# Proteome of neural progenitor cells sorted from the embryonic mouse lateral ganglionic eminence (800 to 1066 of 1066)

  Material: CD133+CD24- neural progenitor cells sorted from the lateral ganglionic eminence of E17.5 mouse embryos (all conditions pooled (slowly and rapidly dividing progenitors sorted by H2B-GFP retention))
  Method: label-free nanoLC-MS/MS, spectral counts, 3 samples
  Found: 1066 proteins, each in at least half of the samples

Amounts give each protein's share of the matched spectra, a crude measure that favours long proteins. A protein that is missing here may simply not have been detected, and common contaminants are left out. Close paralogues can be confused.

  Adprh (ADP-ribosylhydrolase ARH1)  280 ppm
  Sart3 (Spliceosome associated factor 3, U4/U6 recycling protein)  280 ppm
  Cops5 (COP9 signalosome complex subunit 5)  280 ppm
  Kpna4 (Importin subunit alpha-3)  280 ppm
  Ythdf3 (YTH domain-containing family protein 3)  280 ppm
  Msh6 (DNA mismatch repair protein Msh6)  280 ppm
  Lxn (Latexin)  280 ppm
  Eif4a2 (Eukaryotic initiation factor 4A-II)  280 ppm
  Shmt2 (Serine hydroxymethyltransferase, mitochondrial)  280 ppm
  Plpp3 (Phospholipid phosphatase 3)  280 ppm
  Gars1 (Glycine--tRNA ligase)  270 ppm
  Psmc6 (26S proteasome regulatory subunit 10B)  270 ppm
  Aldh7a1 (Alpha-aminoadipic semialdehyde dehydrogenase)  270 ppm
  Tjp1 (Tight junction protein 1)  270 ppm
  Pfdn1 (Prefoldin subunit 1)  270 ppm
  Tfg (TFG protein)  270 ppm
  Ube2d2 (Ubiquitin-conjugating enzyme E2 D2)  270 ppm
  Galk1 (Galactokinase)  270 ppm
  Ubl5 (Ubiquitin-like protein 5)  270 ppm
  Sdhb (Succinate dehydrogenase [ubiquinone] iron-sulfur subunit, mitochondrial)  270 ppm
  Raver1 (Ribonucleoprotein PTB-binding 1)  270 ppm
  Cops4 (COP9 signalosome complex subunit 4)  270 ppm
  Dclk1 (Serine/threonine-protein kinase DCLK1)  270 ppm
  Prkaca (cAMP-dependent protein kinase catalytic subunit alpha)  270 ppm
  Mta1 (Metastasis-associated protein MTA1)  270 ppm
  Ubtf (Nucleolar transcription factor 1)  270 ppm
  Rbm3 (RNA-binding protein 3)  260 ppm
  Elavl4 (ELAV-like protein 4)  260 ppm
  Cfl2 (Cofilin-2)  260 ppm
  Ssr1 (Translocon-associated protein subunit alpha)  260 ppm
  Itpa (Inosine triphosphate pyrophosphatase)  260 ppm
  Map1lc3b (Microtubule-associated protein 1 light chain 3 beta)  260 ppm
  Crip2 (Cysteine-rich protein 2)  260 ppm
  Cab39 (Calcium-binding protein 39)  260 ppm
  Pafah1b3 (Platelet-activating factor acetylhydrolase IB subunit alpha1)  260 ppm
  Pafah1b2 (Platelet-activating factor acetylhydrolase IB subunit alpha2)  260 ppm
  Cops3 (COP9 signalosome complex subunit 3)  260 ppm
  Hnrnpul1 (Heterogeneous nuclear ribonucleoprotein U-like protein 1)  260 ppm
  Sephs1 (Selenide, water dikinase 1)  260 ppm
  Gnb2 (Guanine nucleotide-binding protein G(I)/G(S)/G(T) subunit beta-2)  260 ppm
  Get3 (ATPase GET3)  260 ppm
  Dtymk (Thymidylate kinase)  260 ppm
  Ddah2 (Putative hydrolase DDAH2)  260 ppm
  Arpc5 (Actin-related protein 2/3 complex subunit 5)  260 ppm
  Rcc1 (Regulator of chromosome condensation)  260 ppm
  Psmb3 (Proteasome subunit beta type-3)  260 ppm
  Cggbp1 (CGG triplet repeat-binding protein 1)  260 ppm
  Tpd52l2 (Tumor protein D54)  260 ppm
  Pbdc1 (Protein PBDC1)  260 ppm
  Lima1 (LIM domain and actin-binding protein 1)  260 ppm
  Isoc1 (Isochorismatase domain-containing protein 1)  260 ppm
  Ctnnd1 (Catenin delta-1)  250 ppm
  Dhfr (Dihydrofolate reductase)  250 ppm
  Napa (Alpha-soluble NSF attachment protein)  250 ppm
  Pold1 (DNA polymerase delta catalytic subunit)  250 ppm
  Immt (MICOS complex subunit Mic60)  250 ppm
  Mtco2 (Cytochrome c oxidase subunit 2)  250 ppm
  Rap1gds1 (Rap1 GTPase-GDP dissociation stimulator 1)  250 ppm
  Ogt (UDP-N-acetylglucosamine--peptide N-acetylglucosaminyltransferase 110 kDa subunit)  240 ppm
  Uhrf1 (E3 ubiquitin-protein ligase UHRF1)  240 ppm
  Smarca4 (SWI/SNF-related matrix-associated actin-dependent regulator of chromatin subfamily A member 4)  240 ppm
  Ctsb (Cathepsin B)  240 ppm
  Cpsf7 (Cleavage and polyadenylation specificity factor subunit 7)  230 ppm
  Crmp1 (Dihydropyrimidinase-related protein 1)  230 ppm
  Ahsa1 (Activator of 90 kDa heat shock protein ATPase homolog 1)  230 ppm
  Psmb2 (Proteasome subunit beta type-2)  230 ppm
  Arglu1 (Arginine and glutamate-rich protein 1)  230 ppm
  Fkbp1a (Peptidyl-prolyl cis-trans isomerase FKBP1A)  230 ppm
  Rps15 (Small ribosomal subunit protein uS19)  230 ppm
  Pspc1 (Paraspeckle component 1)  230 ppm
  Gldc (Glycine dehydrogenase (decarboxylating), mitochondrial)  230 ppm
  Cyp51a1 (Lanosterol 14-alpha demethylase)  230 ppm
  Ktn1 (Kinectin)  230 ppm
  Cbr1 (Carbonyl reductase [NADPH] 1)  230 ppm
  Sec31a (Protein transport protein Sec31A)  230 ppm
  Smarcd2 (SWI/SNF-related matrix-associated actin-dependent regulator of chromatin subfamily D member 2)  230 ppm
  Rbm17 (Splicing factor 45)  230 ppm
  Snrnp40 (U5 small nuclear ribonucleoprotein 40 kDa protein)  230 ppm
  Sec22b (Vesicle-trafficking protein SEC22b)  230 ppm
  Ndufs4 (NADH dehydrogenase [ubiquinone] iron-sulfur protein 4, mitochondrial)  230 ppm
  Rprd1b (Regulation of nuclear pre-mRNA domain-containing protein 1B)  230 ppm
  Usp14 (Ubiquitin carboxyl-terminal hydrolase 14)  230 ppm
  Snu13 (NHP2-like protein 1)  230 ppm
  Rbm14 (RNA-binding protein 14)  230 ppm
  Srsf4 (Serine/arginine-rich splicing factor 4)  230 ppm
  Acin1 (Apoptotic chromatin condensation inducer in the nucleus)  230 ppm
  Poldip3 (Polymerase delta-interacting protein 3)  230 ppm
  Rpl36a (Large ribosomal subunit protein eL42)  230 ppm
  H2bu2 (H2B.U histone 2)  220 ppm
  Pcmt1 (Protein-L-isoaspartate(D-aspartate) O-methyltransferase)  220 ppm
  Eif5 (Eukaryotic translation initiation factor 5)  220 ppm
  Tia1 (Cytotoxic granule associated RNA binding protein TIA1)  220 ppm
  Tyms (Thymidylate synthase)  220 ppm
  Mars1 (Methionine--tRNA ligase, cytoplasmic)  220 ppm
  Metap2 (Methionine aminopeptidase 2)  220 ppm
  Dnajc7 (DnaJ homolog subfamily C member 7)  220 ppm
  Fscn1 (Fascin)  220 ppm
  Xpo5 (Exportin-5)  220 ppm
  Gpm6a (Neuronal membrane glycoprotein M6-a)  220 ppm
  Sod1 (Superoxide dismutase [Cu-Zn])  220 ppm
  Celf2 (CUGBP Elav-like family member 2)  220 ppm
  Cops8 (COP9 signalosome complex subunit 8)  220 ppm
  Cops6 (COP9 signalosome complex subunit 6)  220 ppm
  Prdx5 (Peroxiredoxin-5, mitochondrial)  220 ppm
  Psma2 (Proteasome subunit alpha type-2)  220 ppm
  Apex1 (DNA repair nuclease/redox regulator APEX1)  220 ppm
  Prps2 (Ribose-phosphate pyrophosphokinase 2)  220 ppm
  Ahcy (Adenosylhomocysteinase)  220 ppm
  Ptpa (Serine/threonine-protein phosphatase 2A activator)  220 ppm
  Nars1 (Asparagine--tRNA ligase, cytoplasmic)  220 ppm
  Pold2 (DNA polymerase delta subunit 2)  220 ppm
  Tst (Thiosulfate sulfurtransferase)  210 ppm
  Tsc22d1 (TSC22 domain family protein 1)  210 ppm
  Phyhipl (Phytanoyl-CoA hydroxylase-interacting protein-like)  210 ppm
  Capza1 (F-actin-capping protein subunit alpha-1)  210 ppm
  Trmt112 (Multifunctional methyltransferase subunit TRM112-like protein)  210 ppm
  Ctnnbl1 (Beta-catenin-like protein 1)  210 ppm
  Ncaph (Condensin complex subunit 2)  210 ppm
  Cdc16 (Cell division cycle protein 16 homolog)  210 ppm
  Eif5b (Eukaryotic translation initiation factor 5B)  210 ppm
  Capn2 (Calpain-2 catalytic subunit)  200 ppm
  Ppp3ca (Protein phosphatase 3 catalytic subunit alpha)  200 ppm
  Pgrmc1 (Membrane-associated progesterone receptor component 1)  200 ppm
  Tmed9 (Transmembrane emp24 domain-containing protein 9)  200 ppm
  Gm2a (Ganglioside GM2 activator)  200 ppm
  Tmem33 (Transmembrane protein 33)  200 ppm
  Atp6v1e1 (V-type proton ATPase subunit E 1)  190 ppm
  Timm50 (Mitochondrial import inner membrane translocase subunit TIM50)  190 ppm
  Sec61a1 (Protein transport protein Sec61 subunit alpha isoform 1)  190 ppm
  Rfc2 (Replication factor C subunit 2)  190 ppm
  Clic1 (Chloride intracellular channel protein 1)  190 ppm
  Ncapg (Non-SMC condensin I complex, subunit G)  190 ppm
  Sucla2 (Succinate--CoA ligase [ADP-forming] subunit beta, mitochondrial)  190 ppm
  Idh3g (Isocitrate dehydrogenase [NAD] subunit gamma 1, mitochondrial)  190 ppm
  Ufm1 (Ubiquitin-fold modifier 1)  190 ppm
  Arpc2 (Actin-related protein 2/3 complex subunit 2)  190 ppm
  Tmx1 (Thioredoxin-related transmembrane protein 1)  190 ppm
  Srsf9 (Serine/arginine-rich splicing factor 9)  190 ppm
  Tial1 (Nucleolysin TIAR)  190 ppm
  Clasp1 (CLIP-associating protein 1)  190 ppm
  Sf3a3 (Splicing factor 3A subunit 3)  190 ppm
  Actn4 (Alpha-actinin-4)  180 ppm
  Jpt1 (Jupiter microtubule associated homolog 1)  180 ppm
  Ncbp2 (Nuclear cap-binding protein subunit 2)  180 ppm
  Ppme1 (Protein phosphatase methylesterase 1)  180 ppm
  Vbp1 (Prefoldin subunit 3)  180 ppm
  Snrpf (Small nuclear ribonucleoprotein F)  180 ppm
  Rnaseh2a (Ribonuclease H2 subunit A)  180 ppm
  Bola1 (BolA-like protein 1)  180 ppm
  Uchl5 (Ubiquitin carboxyl-terminal hydrolase isozyme L5)  180 ppm
  Abcf2 (ATP-binding cassette sub-family F member 2)  180 ppm
  Aars1 (Alanine--tRNA ligase, cytoplasmic)  180 ppm
  Ppp1r14b (Protein phosphatase 1 regulatory subunit 14B)  180 ppm
  Pou3f1 (POU domain, class 3, transcription factor 1)  180 ppm
  Dbnl (Drebrin-like protein)  180 ppm
  Bzw2 (eIF5-mimic protein 1)  180 ppm
  Actr2 (Actin-related protein 2)  180 ppm
  Srm (Spermidine synthase)  180 ppm
  Sri (Sorcin)  180 ppm
  Igf2bp1 (Insulin-like growth factor 2 mRNA-binding protein 1)  180 ppm
  Nup62 (Nuclear pore glycoprotein p62)  180 ppm
  C1qbp (Complement component 1 Q subcomponent-binding protein, mitochondrial)  180 ppm
  Csrp1 (Cysteine and glycine-rich protein 1)  180 ppm
  Kif2a (Kinesin-like protein KIF2A)  180 ppm
  Papss1 (Bifunctional 3'-phosphoadenosine 5'-phosphosulfate synthase 1)  180 ppm
  Grpel1 (GrpE protein homolog 1, mitochondrial)  180 ppm
  Atp6v1a (V-type proton ATPase catalytic subunit A)  180 ppm
  Lsm4 (U6 snRNA-associated Sm-like protein LSm4)  180 ppm
  Ddx39a (ATP-dependent RNA helicase DDX39A)  180 ppm
  Igbp1 (Immunoglobulin-binding protein 1)  180 ppm
  Hnrnph2 (Heterogeneous nuclear ribonucleoprotein H2)  180 ppm
  Aimp1 (Aminoacyl tRNA synthase complex-interacting multifunctional protein 1)  180 ppm
  Adk (Adenosine kinase)  180 ppm
  Irf2bpl (Probable E3 ubiquitin-protein ligase IRF2BPL)  170 ppm
  Sf3b6 (Splicing factor 3B subunit 6)  170 ppm
  Tbcb (Tubulin-folding cofactor B)  160 ppm
  Ppp6c (Serine/threonine-protein phosphatase 6 catalytic subunit)  160 ppm
  Erp44 (Endoplasmic reticulum resident protein 44)  150 ppm
  Dnajb11 (DnaJ homolog subfamily B member 11)  150 ppm
  Hadhb (Trifunctional enzyme subunit beta, mitochondrial)  150 ppm
  Sec23a (Protein transport protein Sec23A)  150 ppm
  Mest (Mesoderm-specific transcript protein)  150 ppm
  Lamp1 (Lysosome-associated membrane glycoprotein 1)  150 ppm
  Cdc42 (Cell division control protein 42 homolog)  150 ppm
  Igf2bp2 (Insulin-like growth factor 2 mRNA-binding protein 2)  150 ppm
  Enah (Protein enabled homolog)  150 ppm
  Nolc1 (Nucleolar and coiled-body phosphoprotein 1)  150 ppm
  Tubb3 (Tubulin beta-3 chain)  150 ppm
  Ppih (Peptidyl-prolyl cis-trans isomerase H)  150 ppm
  Dctn1 (Dynactin subunit 1)  150 ppm
  Oga (Protein O-GlcNAcase)  150 ppm
  Hdac1 (Histone deacetylase 1)  150 ppm
  Nup155 (Nuclear pore complex protein Nup155)  150 ppm
  Bola2 (BolA-like protein 2)  150 ppm
  Ddx23 (Probable ATP-dependent RNA helicase DDX23)  150 ppm
  Zc3h15 (Zinc finger CCCH domain-containing protein 15)  150 ppm
  Tln1 (Talin-1)  150 ppm
  Hyou1 (Hypoxia up-regulated protein 1)  140 ppm
  Aacs (Acetoacetyl-CoA synthetase)  140 ppm
  Clint1 (Clathrin interactor 1)  140 ppm
  Cyrib (CYFIP-related Rac1 interactor B)  140 ppm
  Xrn2 (5'-3' exoribonuclease 2)  140 ppm
  Qars1 (Glutamine--tRNA ligase)  140 ppm
  Nudt16l1 (Tudor-interacting repair regulator protein)  140 ppm
  Prpf6 (Pre-mRNA-processing factor 6)  140 ppm
  Cmpk1 (UMP-CMP kinase)  140 ppm
  Yars1 (Tyrosine--tRNA ligase, cytoplasmic)  140 ppm
  Lars1 (Leucine--tRNA ligase, cytoplasmic)  140 ppm
  Srp72 (Signal recognition particle subunit SRP72)  140 ppm
  Cherp (Calcium homeostasis endoplasmic reticulum protein)  140 ppm
  Cirbp (Cold-inducible RNA-binding protein)  140 ppm
  Dnm1l (Dynamin-1-like protein)  140 ppm
  Ap1m1 (AP-1 complex subunit mu-1)  140 ppm
  Gabpa (GA-binding protein alpha chain)  140 ppm
  Phf6 (PHD finger protein 6)  140 ppm
  Park7 (Parkinson disease protein 7 homolog)  140 ppm
  Atp5mg (ATP synthase F(0) complex subunit g, mitochondrial)  140 ppm
  Mbd3 (Methyl-CpG-binding domain protein 3)  140 ppm
  Supt5h (Transcription elongation factor SPT5)  140 ppm
  Grb2 (Growth factor receptor-bound protein 2)  120 ppm
  Rtf1 (RNA polymerase-associated protein RTF1 homolog)  120 ppm
  Nup93 (Nuclear pore complex protein Nup93)  120 ppm
  Hspa4l (Heat shock 70 kDa protein 4L)  110 ppm
  Txndc12 (Thioredoxin domain-containing protein 12)  110 ppm
  Txndc5 (Thioredoxin domain-containing protein 5)  110 ppm
  Ap2a1 (AP-2 complex subunit alpha-1)  110 ppm
  Hsd17b12 (Very-long-chain 3-oxoacyl-CoA reductase)  110 ppm
  Sbds (Ribosome maturation protein SBDS)  110 ppm
  Dnpep (Aspartyl aminopeptidase)  110 ppm
  Tmed10 (Transmembrane emp24 domain-containing protein 10)  110 ppm
  Gatd3 (Glutamine amidotransferase-like class 1 domain-containing protein 3, mitochondrial)  110 ppm
  Add1 (Alpha-adducin)  110 ppm
  Uqcrfs1 (Cytochrome b-c1 complex subunit Rieske, mitochondrial)  110 ppm
  Ppp4r3a (Serine/threonine-protein phosphatase 4 regulatory subunit 3A)  110 ppm
  Prpf3 (U4/U6 small nuclear ribonucleoprotein Prp3)  110 ppm
  Ndufa10 (NADH dehydrogenase [ubiquinone] 1 alpha subcomplex subunit 10, mitochondrial)  110 ppm
  Psmb1 (Proteasome subunit beta type-1)  110 ppm
  Basp1 (Brain acid soluble protein 1)  110 ppm
  Rab6a (Ras-related protein Rab-6A)  110 ppm
  Znf22 (Zinc finger protein 22)  110 ppm
  Cul3 (Cullin-3)  110 ppm
  Pold3 (DNA polymerase delta subunit 3)  110 ppm
  Dnph1 (5-hydroxymethyl-dUMP N-hydrolase)  110 ppm
  Cnot9 (CCR4-NOT transcription complex subunit 9)  110 ppm
  Rfc5 (Replication factor C subunit 5)  110 ppm
  Drg2 (Developmentally-regulated GTP-binding protein 2)  110 ppm
  Fip1l1 (Pre-mRNA 3'-end-processing factor FIP1)  100 ppm
  Wbp11 (WW domain-binding protein 11)  100 ppm
  Fkbp8 (Peptidyl-prolyl cis-trans isomerase FKBP8)  100 ppm
  Gpt2 (Alanine aminotransferase 2)  100 ppm
  Prmt5 (Protein arginine N-methyltransferase 5)  100 ppm
  Ahcyl1 (S-adenosylhomocysteine hydrolase-like protein 1)  100 ppm
  Polr2e (DNA-directed RNA polymerases I, II, and III subunit RPABC1)  100 ppm
  Smu1 (WD40 repeat-containing protein SMU1)  100 ppm
  Tpi1 (Triosephosphate isomerase)  100 ppm
  Prpf31 (U4/U6 small nuclear ribonucleoprotein Prp31)  100 ppm
  Ehd1 (EH domain-containing protein 1)  100 ppm
  Ola1 (Obg-like ATPase 1)  100 ppm
  Capns1 (Calpain small subunit 1)  100 ppm
  Kdm1a (Lysine-specific histone demethylase 1A)  100 ppm
  Myg1 (MYG1 exonuclease)  100 ppm
  Polr2b (DNA-directed RNA polymerase II subunit RPB2)  100 ppm
  Pitpnb (Phosphatidylinositol transfer protein beta isoform)  100 ppm
  Mrfap1 (MORF4 family-associated protein 1)  100 ppm
  Cks2 (Cyclin-dependent kinases regulatory subunit 2)  100 ppm
  Fto (Alpha-ketoglutarate-dependent dioxygenase FTO)  100 ppm
  FAM120A (Constitutive coactivator of PPAR-gamma-like protein 1)  100 ppm